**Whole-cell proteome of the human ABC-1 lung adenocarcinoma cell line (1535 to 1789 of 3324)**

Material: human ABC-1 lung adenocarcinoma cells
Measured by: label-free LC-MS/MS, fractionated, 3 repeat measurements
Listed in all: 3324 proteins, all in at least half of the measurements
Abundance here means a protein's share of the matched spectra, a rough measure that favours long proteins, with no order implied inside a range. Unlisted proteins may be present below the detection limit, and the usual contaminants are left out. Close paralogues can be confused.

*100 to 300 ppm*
gene,protein
AAMDC,Mth938 domain-containing protein
AATF,Protein AATF
ABHD10,"Palmitoyl-protein thioesterase ABHD10, mitochondrial"
ACACA,Acetyl-CoA carboxylase 1
ACAD9,"Complex I assembly factor ACAD9, mitochondrial"
ADRM1,Proteasomal ubiquitin receptor ADRM1
ADSL,Adenylosuccinate lyase
AKAP8L,A-kinase anchor protein 8-like
ANP32E,Acidic leucine-rich nuclear phosphoprotein 32 family member E
AP1B1,AP-1 complex subunit beta-1
AP3S1,AP-3 complex subunit sigma-1
APIP,Methylthioribulose-1-phosphate dehydratase
ARFIP1,Arfaptin-1
ASNS,Asparagine synthetase [glutamine-hydrolyzing]
ATAD1,Outer mitochondrial transmembrane helix translocase
ATL3,Atlastin-3
BACC1,BPTF-associated chromatin complex component 1
BAG3,BAG family molecular chaperone regulator 3
BANF1,Barrier-to-autointegration factor
BCAS2,Pre-mRNA-splicing factor SPF27
BOLA2,BolA-like protein 2
BTF3,Transcription factor BTF3
BTF3L4,Transcription factor BTF3 homolog 4
C19orf25,UPF0449 protein C19orf25
CAV1,Caveolin-1
CAVIN1,Caveolae-associated protein 1
CCAR2,Cell cycle and apoptosis regulator protein 2
CCDC12,Coiled-coil domain-containing protein 12
CCDC9B,Coiled-coil domain-containing protein 9B
CD44,CD44 antigen
CD59,CD59 glycoprotein
CDC42BPB,Serine/threonine-protein kinase MRCK beta
CEACAM5,Cell adhesion molecule CEACAM5
CHMP2B,Charged multivesicular body protein 2b
CHMP4A,Charged multivesicular body protein 4a
CHMP6,Charged multivesicular body protein 6
CHTOP,Chromatin target of PRMT1 protein
CLPTM1,Putative lipid scramblase CLPTM1
CLPTM1L,Lipid scramblase CLPTM1L
COPS7A,COP9 signalosome complex subunit 7a
CRKL,Crk-like protein
CTDSPL2,CTD small phosphatase-like protein 2
CTPS2,CTP synthase 2
CWC15,Spliceosome-associated protein CWC15 homolog
CYC1,"Cytochrome c1, heme protein, mitochondrial"
CYFIP1,Cytoplasmic FMR1-interacting protein 1
DBI,Acyl-CoA-binding protein
DDRGK1,DDRGK domain-containing protein 1
DDT,D-dopachrome decarboxylase
DEK,Protein DEK
DRAP1,Dr1-associated corepressor
DSTN,Destrin
ECH1,"Delta(3,5)-Delta(2,4)-dienoyl-CoA isomerase, mitochondrial"
EDC4,Enhancer of mRNA-decapping protein 4
EHBP1L1,EH domain-binding protein 1-like protein 1
EIF1AD,Probable RNA-binding protein EIF1AD
EIF2A,Eukaryotic translation initiation factor 2A
EIF3D,Eukaryotic translation initiation factor 3 subunit D
EIF3M,Eukaryotic translation initiation factor 3 subunit M
EMC3,ER membrane protein complex subunit 3
EMC7,Endoplasmic reticulum membrane protein complex subunit 7
EMC8,ER membrane protein complex subunit 8
EPPK1,Epiplakin
ERAP1,Endoplasmic reticulum aminopeptidase 1
ERH,Enhancer of rudimentary homolog
ETHE1,"Persulfide dioxygenase ETHE1, mitochondrial"
EXOC2,Exocyst complex component 2
EXOSC3,Exosome complex component RRP40
EXOSC6,Exosome complex component MTR3
FAF2,FAS-associated factor 2
FAH,Fumarylacetoacetase
FAM98A,Protein FAM98A
FDPS,Farnesyl pyrophosphate synthase
FEN1,Flap endonuclease 1
FN3K,Fructosamine-3-kinase
FNBP1L,Formin-binding protein 1-like
FYCO1,FYVE and coiled-coil domain-containing protein 1
GID8,Glucose-induced degradation protein 8 homolog
GNPDA1,Glucosamine-6-phosphate deaminase 1
GNPNAT1,Glucosamine 6-phosphate N-acetyltransferase
GPKOW,G-patch domain and KOW motifs-containing protein
GSTZ1,Maleylacetoacetate isomerase
GUSB,Beta-glucuronidase
H2AC21,Histone H2A type 2-B
HINT3,Adenosine 5'-monophosphoramidase HINT3
HMGA2,High mobility group protein HMGI-C
IDH3B,"Isocitrate dehydrogenase [NAD] subunit beta, mitochondrial"
IMP3,U3 small nucleolar ribonucleoprotein protein IMP3
IRS1,Insulin receptor substrate 1
ISG15,Ubiquitin-like protein ISG15
ITGB2,Integrin beta-2
KDELR2,ER lumen protein-retaining receptor 2
KHDRBS3,"KH domain-containing, RNA-binding, signal transduction-associated protein 3"
KIF2C,Kinesin-like protein KIF2C
KIF4A,Chromosome-associated kinesin KIF4A
KLC2,Kinesin light chain 2
KPNA3,Importin subunit alpha-4
LAMC1,Laminin subunit gamma-1
LCMT1,Leucine carboxyl methyltransferase 1
LRATD2,Protein LRATD2
LRRC57,Leucine-rich repeat-containing protein 57
LSM12,Protein LSM12
LYPLA1,Acyl-protein thioesterase 1
LYPLA2,Acyl-protein thioesterase 2
LYPLAL1,Lysophospholipase-like protein 1
MAD1L1,Mitotic spindle assembly checkpoint protein MAD1
MARCKSL1,MARCKS-related protein
MCU,"Calcium uniporter protein, mitochondrial"
MEMO1,Protein MEMO1
METAP2,Methionine aminopeptidase 2
MGST3,"Glutathione S-transferase 3, mitochondrial"
MRPL14,Large ribosomal subunit protein uL14m
MRPL19,Large ribosomal subunit protein bL19m
MRPL22,Large ribosomal subunit protein uL22m
MRPL27,Large ribosomal subunit protein bL27m
MRPL3,Large ribosomal subunit protein uL3m
MRPL41,Large ribosomal subunit protein mL41
MRPL45,Large ribosomal subunit protein mL45
MRPL9,Large ribosomal subunit protein bL9m
MSH2,DNA mismatch repair protein Msh2
MTOR,Serine/threonine-protein kinase mTOR
MTX2,Metaxin-2
MXRA7,Matrix-remodeling-associated protein 7
MYDGF,Myeloid-derived growth factor
MYG1,MYG1 exonuclease
NAGK,N-acetyl-D-glucosamine kinase
NAXD,ATP-dependent (S)-NAD(P)H-hydrate dehydratase
NCLN,BOS complex subunit NCLN
NDUFS7,"NADH dehydrogenase [ubiquinone] iron-sulfur protein 7, mitochondrial"
NHERF1,Na(+)/H(+) exchange regulatory cofactor NHE-RF1
NHP2,H/ACA ribonucleoprotein complex subunit 2
NHSL3,NHS-like protein 3
NUP35,Nucleoporin NUP35
NUP50,Nuclear pore complex protein Nup50
NUP62,Nuclear pore glycoprotein p62
OGFR,Opioid growth factor receptor
P4HA1,Prolyl 4-hydroxylase subunit alpha-1
PAIP1,Polyadenylate-binding protein-interacting protein 1
PALS1,Protein PALS1
PBDC1,Protein PBDC1
PCYT2,Ethanolamine-phosphate cytidylyltransferase
PDCL3,Phosducin-like protein 3
PEPD,Xaa-Pro dipeptidase
PITPNA,Phosphatidylinositol transfer protein alpha isoform
PLD3,5'-3' exonuclease PLD3
PNPO,Pyridoxine-5'-phosphate oxidase
POLR1C,DNA-directed RNA polymerases I and III subunit RPAC1
POLR2E,"DNA-directed RNA polymerases I, II, and III subunit RPABC1"
PPP1R2,Protein phosphatase inhibitor 2
PPP4C,Serine/threonine-protein phosphatase 4 catalytic subunit
PPP4R2,Serine/threonine-protein phosphatase 4 regulatory subunit 2
PPP5C,Serine/threonine-protein phosphatase 5
PPP6R3,Serine/threonine-protein phosphatase 6 regulatory subunit 3
PRKAB1,5'-AMP-activated protein kinase subunit beta-1
PRKCA,Protein kinase C alpha type
PRPF31,U4/U6 small nuclear ribonucleoprotein Prp31
PRSS8,Prostasin
PTCD3,Small ribosomal subunit protein mS39
PTPMT1,Phosphatidylglycerophosphatase and protein-tyrosine phosphatase 1
PTRH2,"Peptidyl-tRNA hydrolase 2, mitochondrial"
PTRHD1,Putative peptidyl-tRNA hydrolase PTRHD1
RAB3D,Ras-related protein Rab-3D
RAB5B,Ras-related protein Rab-5B
RABEP2,Rab GTPase-binding effector protein 2
RAD23A,UV excision repair protein RAD23 homolog A
RAD50,DNA repair protein RAD50
RAP1A,Ras-related protein Rap-1A
RBM33,RNA-binding protein 33
RCOR1,REST corepressor 1
RDH13,Retinol dehydrogenase 13
RECQL,ATP-dependent DNA helicase Q1
RMDN1,Regulator of microtubule dynamics protein 1
RNF169,E3 ubiquitin-protein ligase RNF169
RPA3,Replication protein A 14 kDa subunit
RPL13A,Large ribosomal subunit protein uL13
RPL19,Large ribosomal subunit protein eL19
RPLP2,Large ribosomal subunit protein P2
RPS20,Small ribosomal subunit protein uS10
RPS25,Small ribosomal subunit protein eS25
RPS27,Small ribosomal subunit protein eS27
RSU1,Ras suppressor protein 1
S100A10,Protein S100-A10
S100A13,Protein S100-A13
S100A16,Protein S100-A16
SDHB,"Succinate dehydrogenase [ubiquinone] iron-sulfur subunit, mitochondrial"
SEC24C,Protein transport protein Sec24C
SF3B6,Splicing factor 3B subunit 6
SFXN3,Sideroflexin-3
SH3GLB1,Endophilin-B1
SKP1,S-phase kinase-associated protein 1
SLC27A2,Long-chain fatty acid transport protein 2
SLC4A1AP,Kanadaptin
SLC6A14,Sodium- and chloride-dependent neutral and basic amino acid transporter B(0+)
SNRNP40,U5 small nuclear ribonucleoprotein 40 kDa protein
SNRPD3,Small nuclear ribonucleoprotein Sm D3
SNX18,Sorting nexin-18
SOD2,"Superoxide dismutase [Mn], mitochondrial"
SON,Protein SON
SPAG7,Sperm-associated antigen 7
SPINT1,Kunitz-type protease inhibitor 1
SRA1,Steroid receptor RNA activator 1
SRP9,Signal recognition particle 9 kDa protein
SRRM1,Serine/arginine repetitive matrix protein 1
STEAP4,Metalloreductase STEAP4
STRN,Striatin
SUMO1,Small ubiquitin-related modifier 1
TATDN1,Deoxyribonuclease TATDN1
TAX1BP3,Tax1-binding protein 3
TBL2,Transducin beta-like protein 2
TCEAL3,Transcription elongation factor A protein-like 3
TK1,"Thymidine kinase, cytosolic"
TM9SF4,Transmembrane 9 superfamily member 4
TMED1,Transmembrane emp24 domain-containing protein 1
TMED5,Transmembrane emp24 domain-containing protein 5
TOLLIP,Toll-interacting protein
TPMT,Thiopurine S-methyltransferase
TRMT10C,tRNA methyltransferase 10 homolog C
TSG101,Tumor susceptibility gene 101 protein
TUBA4A,Tubulin alpha-4A chain
TUBB3,Tubulin beta-3 chain
UBQLN2,Ubiquilin-2
UFM1,Ubiquitin-fold modifier 1
UMPS,Uridine 5'-monophosphate synthase
UQCRB,Cytochrome b-c1 complex subunit 7
USE1,Vesicle transport protein USE1
USP24,Ubiquitin carboxyl-terminal hydrolase 24
VAC14,Protein VAC14 homolog
VKORC1L1,Vitamin K epoxide reductase complex subunit 1-like protein 1
WASL,Actin nucleation-promoting factor WASL
ZC3H11A,Zinc finger CCCH domain-containing protein 11A
ZC3H15,Zinc finger CCCH domain-containing protein 15
ZNF622,Cytoplasmic 60S subunit biogenesis factor ZNF622
ZNRD2,Protein ZNRD2

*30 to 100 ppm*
gene,protein_name
AP2M1,AP-2 complex subunit mu
ATP1B3,Sodium/potassium-transporting ATPase subunit beta-3
CASP3,Caspase-3
COMMD10,COMM domain-containing protein 10
COPG2,Coatomer subunit gamma-2
DAZAP1,DAZ-associated protein 1
GTF2F2,General transcription factor IIF subunit 2
HLA-C,"HLA class I histocompatibility antigen, C alpha chain"
HNRNPLL,Heterogeneous nuclear ribonucleoprotein L-like
MED4,Mediator of RNA polymerase II transcription subunit 4
NEK9,Serine/threonine-protein kinase Nek9
PPP2R5E,Serine/threonine-protein phosphatase 2A 56 kDa regulatory subunit epsilon isoform
PRKRIP1,PRKR-interacting protein 1
QDPR,Dihydropteridine reductase
RPRD2,Regulation of nuclear pre-mRNA domain-containing protein 2
RPS15A,Small ribosomal subunit protein uS8
SH3KBP1,SH3 domain-containing kinase-binding protein 1
SUN1,SUN domain-containing protein 1
THOC6,THO complex subunit 6
TPM1,Tropomyosin alpha-1 chain
UBFD1,Ubiquitin domain-containing protein UBFD1
VAMP2,Vesicle-associated membrane protein 2